# BOLA2B, BolA family member 2B, Homo sapiens [A0A499FJE1]

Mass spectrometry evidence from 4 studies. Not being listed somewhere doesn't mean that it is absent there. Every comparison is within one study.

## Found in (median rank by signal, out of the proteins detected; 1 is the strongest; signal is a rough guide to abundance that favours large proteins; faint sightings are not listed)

- endothelial cells | no. 520 of 1000 (1 study)
- uterine fluid | no. 1200 of 2400 (1 study)
- OCI-Ly1 cells | no. 4300 of 7900 (1 study)

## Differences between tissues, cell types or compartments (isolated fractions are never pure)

- nucleus vs cytosol, resting cells — Homo sapiens CD4+ T cells — 3.9× lower (n=3)
- membrane/organelle fraction vs cytosol, resting cells — Homo sapiens CD4+ T cells — 3× lower (n=3)